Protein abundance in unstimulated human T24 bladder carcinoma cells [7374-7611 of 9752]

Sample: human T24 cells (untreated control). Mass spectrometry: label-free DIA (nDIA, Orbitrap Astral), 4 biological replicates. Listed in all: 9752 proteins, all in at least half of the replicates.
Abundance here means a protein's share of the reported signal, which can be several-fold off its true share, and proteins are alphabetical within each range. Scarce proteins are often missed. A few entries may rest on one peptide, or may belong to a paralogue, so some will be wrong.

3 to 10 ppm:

| gene | description |
| --- | --- |
| ABCA2 | ATP-binding cassette sub-family A member 2 |
| ABCC5 | ATP-binding cassette sub-family C member 5 |
| ABCD4 | Lysosomal cobalamin transporter ABCD4 |
| ABCG2 | Broad substrate specificity ATP-binding cassette transporter ABCG2 |
| ABHD13 | Protein ABHD13 |
| ABRAXAS1 | BRCA1-A complex subunit Abraxas 1 |
| ACVR1 | Activin receptor type-1 |
| AIG1 | Androgen-induced gene 1 protein |
| ALDH8A1 | 2-aminomuconic semialdehyde dehydrogenase |
| AMD1 | S-adenosylmethionine decarboxylase proenzyme |
| AMOTL1 | Angiomotin-like protein 1 |
| ANGEL2 | Protein angel homolog 2 |
| AP5M1 | AP-5 complex subunit mu-1 |
| ARFGEF3 | Brefeldin A-inhibited guanine nucleotide-exchange protein 3 |
| ARHGAP11A | Rho GTPase-activating protein 11A |
| ARHGAP28 | Rho GTPase-activating protein 28 |
| ARHGAP32 | Rho GTPase-activating protein 32 |
| ARMC5 | Armadillo repeat-containing protein 5 |
| ARNT | Aryl hydrocarbon receptor nuclear translocator |
| ATP9B | Probable phospholipid-transporting ATPase IIB |
| BACH1 | Transcription regulator protein BACH1 |
| BBS2 | BBSome complex member BBS2 |
| BCL3 | B-cell lymphoma 3 protein |
| BCL6 | B-cell lymphoma 6 protein |
| BCORL1 | BCL-6 corepressor-like protein 1 |
| BICRA | BRD4-interacting chromatin-remodeling complex-associated protein |
| BLTP1 | Bridge-like lipid transfer protein family member 1 |
| BMPR2 | Bone morphogenetic protein receptor type-2 |
| BRMS1 | Breast cancer metastasis-suppressor 1 |
| BRMS1L | Breast cancer metastasis-suppressor 1-like protein |
| CASTOR2 | Cytosolic arginine sensor for mTORC1 subunit 2 |
| CC2D2A | Coiled-coil and C2 domain-containing protein 2A |
| CDC25B | M-phase inducer phosphatase 2 |
| CDH10 | Cadherin-10 |
| CDK19 | Cyclin-dependent kinase 19 |
| CEP120 | Centrosomal protein of 120 kDa |
| CEP152 | Centrosomal protein of 152 kDa |
| CES2 | Cocaine esterase |
| CETN1 | Centrin-1 |
| CHKB | Choline/ethanolamine kinase |
| CHN1 | N-chimaerin |
| CLN8 | Protein CLN8 |
| CLSTN1 | Calsyntenin-1 |
| CMC4 | Cx9C motif-containing protein 4 |
| CMPK2 | UMP-CMP kinase 2, mitochondrial |
| COX8A | Cytochrome c oxidase subunit 8A, mitochondrial |
| CPEB2 | Cytoplasmic polyadenylation element-binding protein 2 |
| CPQ | Carboxypeptidase Q |
| CRELD1 | Protein disulfide isomerase CRELD1 |
| CRY2 | Cryptochrome-2 |
| CTSS | Cathepsin S |
| CUEDC1 | CUE domain-containing protein 1 |
| CYB561 | Transmembrane ascorbate-dependent reductase CYB561 |
| CYP2S1 | Cytochrome P450 2S1 |
| CYP4F11 | Cytochrome P450 4F11 |
| CYREN | Cell cycle regulator of non-homologous end joining |
| CYTH1 | Cytohesin-1 |
| CYTH3 | Cytohesin-3 |
| DDX60L | Probable ATP-dependent RNA helicase DDX60-like |
| DENND10 | DENN domain-containing protein 10 |
| DENND6A | Protein DENND6A |
| DGKZ | Diacylglycerol kinase zeta |
| DKK1 | Dickkopf-related protein 1 |
| DOCK2 | Dedicator of cytokinesis protein 2 |
| DOLPP1 | Dolichyldiphosphatase 1 |
| DPH7 | Diphthine methyltransferase |
| DSTYK | Dual serine/threonine and tyrosine protein kinase |
| DYNC2I1 | Cytoplasmic dynein 2 intermediate chain 1 |
| DYRK1B | Dual specificity tyrosine-phosphorylation-regulated kinase 1B |
| FAAP100 | Fanconi anemia core complex-associated protein 100 |
| FAM167A | Protein FAM167A |
| FANCB | Fanconi anemia group B protein |
| FAR2 | Fatty acyl-CoA reductase 2 |
| FBXO11 | F-box only protein 11 |
| FBXW8 | F-box/WD repeat-containing protein 8 |
| FERMT3 | Fermitin family homolog 3 |
| FKBP1B | Peptidyl-prolyl cis-trans isomerase FKBP1B |
| FLCN | Folliculin |
| FLVCR1 | Choline/ethanolamine transporter FLVCR1 |
| FOSL1 | Fos-related antigen 1 |
| FRA10AC1 | Protein FRA10AC1 |
| FZR1 | Fizzy-related protein homolog |
| GAB2 | GRB2-associated-binding protein 2 |
| GANC | Neutral alpha-glucosidase C |
| GARRE1 | Granule associated Rac and RHOG effector protein 1 |
| GJA1 | Gap junction alpha-1 protein |
| GREB1 | Protein GREB1 |
| H2AX | Histone H2AX |
| H3-3A | Histone H3.3 |
| H3C15 | Histone H3.2 |
| HGSNAT | Heparan-alpha-glucosaminide N-acetyltransferase |
| HNF1A | Hepatocyte nuclear factor 1-alpha |
| HSPG2 | Basement membrane-specific heparan sulfate proteoglycan core protein |
| HUS1 | Checkpoint protein HUS1 |
| ICE1 | Little elongation complex subunit 1 |
| IFITM2 | Interferon-induced transmembrane protein 2 |
| INO80B | INO80 complex subunit B |
| IPMK | Inositol polyphosphate multikinase |
| IQCC | IQ domain-containing protein C |
| IRAK2 | Interleukin-1 receptor-associated kinase-like 2 |
| ITGB1BP1 | Integrin beta-1-binding protein 1 |
| ITPKB | Inositol-trisphosphate 3-kinase B |
| JUNB | Transcription factor JunB |
| KAT5 | Histone acetyltransferase KAT5 |
| KRIT1 | Krev interaction trapped protein 1 |
| LAD1 | Ladinin-1 |
| LIMK1 | LIM domain kinase 1 |
| LRFN4 | Leucine-rich repeat and fibronectin type-III domain-containing protein 4 |
| LRP6 | Low-density lipoprotein receptor-related protein 6 |
| LYSMD3 | LysM and putative peptidoglycan-binding domain-containing protein 3 |
| MAF1 | Repressor of RNA polymerase III transcription MAF1 homolog |
| MAGI3 | Membrane-associated guanylate kinase, WW and PDZ domain-containing protein 3 |
| MARK1 | Serine/threonine-protein kinase MARK1 |
| MARVELD2 | MARVEL domain-containing protein 2 |
| MAST4 | Microtubule-associated serine/threonine-protein kinase 4 |
| MBOAT2 | Membrane-bound glycerophospholipid O-acyltransferase 2 |
| MBTPS1 | Membrane-bound transcription factor site-1 protease |
| MCL1 | Induced myeloid leukemia cell differentiation protein Mcl-1 |
| MDK | Midkine |
| MEF2C | Myocyte-specific enhancer factor 2C |
| METTL15P1 | Putative methyltransferase-like protein 15P1 |
| METTL21A | Protein N-lysine methyltransferase METTL21A |
| METTL2A | tRNA N(3)-cytidine methyltransferase METTL2A |
| METTL8 | tRNA N(3)-cytidine methyltransferase METTL8, mitochondrial |
| MFHAS1 | Malignant fibrous histiocytoma-amplified sequence 1 |
| MPV17L2 | Mpv17-like protein 2 |
| MPZL2 | Myelin protein zero-like protein 2 |
| MSL2 | E3 ubiquitin-protein ligase MSL2 |
| MTFR1 | Mitochondrial fission regulator 1 |
| MUL1 | Mitochondrial ubiquitin ligase activator of NFKB 1 |
| MXRA7 | Matrix-remodeling-associated protein 7 |
| NACC2 | Nucleus accumbens-associated protein 2 |
| NAP1L5 | Nucleosome assembly protein 1-like 5 |
| NCOA4 | Nuclear receptor coactivator 4 |
| NFXL1 | NF-X1-type zinc finger protein NFXL1 |
| NHLRC3 | NHL repeat-containing protein 3 |
| NLGN1 | Neuroligin-1 |
| NOG | Noggin |
| NOPCHAP1 | NOP protein chaperone 1 |
| NR2F6 | Nuclear receptor subfamily 2 group F member 6 |
| NSD1 | Histone-lysine N-methyltransferase, H3 lysine-36 specific |
| NTAQ1 | Protein N-terminal glutamine amidohydrolase |
| PACC1 | Proton-activated chloride channel |
| PAFAH2 | Platelet-activating factor acetylhydrolase 2, cytoplasmic |
| PCDHGA9 | Protocadherin gamma-A9 |
| PCNX3 | Pecanex-like protein 3 |
| PDCD7 | Programmed cell death protein 7 |
| PDK2 | [Pyruvate dehydrogenase (acetyl-transferring)] kinase isozyme 2, mitochondrial |
| PER2 | Period circadian protein homolog 2 |
| PEX10 | Peroxisome biogenesis factor 10 |
| PEX11G | Peroxisomal membrane protein 11C |
| PGAP2 | Acyltransferase PGAP2 |
| PGGHG | Protein-glucosylgalactosylhydroxylysine glucosidase |
| PIGBOS1 | Protein PIGBOS1 |
| PJA2 | E3 ubiquitin-protein ligase Praja-2 |
| PKN3 | Serine/threonine-protein kinase N3 |
| PLCL2 | Inactive phospholipase C-like protein 2 |
| PLPP6 | Polyisoprenoid diphosphate/phosphate phosphohydrolase PLPP6 |
| PRR14L | Protein PRR14L |
| RAB20 | Ras-related protein Rab-20 |
| RASSF7 | Ras association domain-containing protein 7 |
| RFX7 | DNA-binding protein RFX7 |
| RGS12 | Regulator of G-protein signaling 12 |
| RHOBTB3 | Rho-related BTB domain-containing protein 3 |
| RHOD | Rho-related GTP-binding protein RhoD |
| RNF10 | E3 ubiquitin-protein ligase RNF10 |
| RNPC3 | RNA-binding region-containing protein 3 |
| RPL22L1 | Ribosomal protein eL22-like |
| RPUSD3 | Mitochondrial mRNA pseudouridine synthase RPUSD3 |
| RSBN1L | Lysine-specific demethylase RSBN1L |
| RTN1 | Reticulon-1 |
| RUSC1 | AP-4 complex accessory subunit RUSC1 |
| RWDD2B | RWD domain-containing protein 2B |
| SCAPER | S phase cyclin A-associated protein in the endoplasmic reticulum |
| SDHAF4 | Succinate dehydrogenase assembly factor 4, mitochondrial |
| SETD9 | SET domain-containing protein 9 |
| SFXN5 | Sideroflexin-5 |
| SHROOM2 | Protein Shroom2 |
| SIGIRR | Single Ig IL-1-related receptor |
| SIK2 | Serine/threonine-protein kinase SIK2 |
| SKI | Ski oncogene |
| SLC25A21 | Mitochondrial 2-oxodicarboxylate carrier |
| SLC2A10 | Solute carrier family 2, facilitated glucose transporter member 10 |
| SLC35A2 | UDP-galactose translocator |
| SLC35B3 | Adenosine 3'-phospho 5'-phosphosulfate transporter 2 |
| SLC38A7 | Sodium-coupled neutral amino acid transporter 7 |
| SLC39A11 | Zinc transporter ZIP11 |
| SLC39A3 | Zinc transporter ZIP3 |
| SLC9A6 | Sodium/hydrogen exchanger 6 |
| SLC9A7 | Sodium/hydrogen exchanger 7 |
| SMIM1 | Small integral membrane protein 1 |
| SMIM10L1 | Small integral membrane protein 10-like protein 1 |
| SMIM11 | Small integral membrane protein 11 |
| SMYD2 | N-lysine methyltransferase SMYD2 |
| SNX14 | Sorting nexin-14 |
| SOCS2 | Suppressor of cytokine signaling 2 |
| SPIN3 | Spindlin-3 |
| STK35 | Serine/threonine-protein kinase 35 |
| STK36 | Serine/threonine-protein kinase 36 |
| STRIP2 | Striatin-interacting protein 2 |
| SUV39H2 | Histone-lysine N-methyltransferase SUV39H2 |
| TAPT1 | Transmembrane anterior posterior transformation protein 1 homolog |
| TBC1D7 | TBC1 domain family member 7 |
| TBC1D8 | TBC1 domain family member 8 |
| TCEANC2 | Transcription elongation factor A N-terminal and central domain-containing protein 2 |
| TECPR1 | Tectonin beta-propeller repeat-containing protein 1 |
| TFAP4 | Transcription factor AP-4 |
| TGFBR1 | TGF-beta receptor type-1 |
| TIMM17A | Mitochondrial import inner membrane translocase subunit Tim17-A |
| TIMP2 | Metalloproteinase inhibitor 2 |
| TMEM17 | Transmembrane protein 17 |
| TMEM186 | Transmembrane protein 186 |
| TMEM47 | Transmembrane protein 47 |
| TMEM63B | Mechanosensitive cation channel TMEM63B |
| TPST2 | Protein-tyrosine sulfotransferase 2 |
| TRDMT1 | tRNA (cytosine(38)-C(5))-methyltransferase |
| TRERF1 | Transcriptional-regulating factor 1 |
| TRIM13 | E3 ubiquitin-protein ligase TRIM13 |
| TRIM2 | Tripartite motif-containing protein 2 |
| TRMT13 | tRNA:m(4)X modification enzyme TRM13 homolog |
| TRPM4 | Transient receptor potential cation channel subfamily M member 4 |
| TSPAN1 | Tetraspanin-1 |
| TTC39B | Tetratricopeptide repeat protein 39B |
| TUSC1 | Tumor suppressor candidate gene 1 protein |
| TXNDC11 | Thioredoxin domain-containing protein 11 |
| UMAD1 | UBAP1-MVB12-associated (UMA)-domain containing protein 1 |
| UNC13A | Protein unc-13 homolog A |
| USB1 | U6 snRNA phosphodiesterase 1 |
| VMA12 | Vacuolar ATPase assembly protein VMA12 |
| VRK3 | Serine/threonine-protein kinase VRK3 |
| WDR24 | GATOR2 complex protein WDR24 |
| WWOX | WW domain-containing oxidoreductase |
| XYLB | Xylulose kinase |
| ZNF451 | E3 SUMO-protein ligase ZNF451 |
| ZNF524 | Zinc finger protein 524 |
| ZNF618 | Zinc finger protein 618 |
| ZSWIM3 | Zinc finger SWIM domain-containing protein 3 |
| ZZZ3 | ZZ-type zinc finger-containing protein 3 |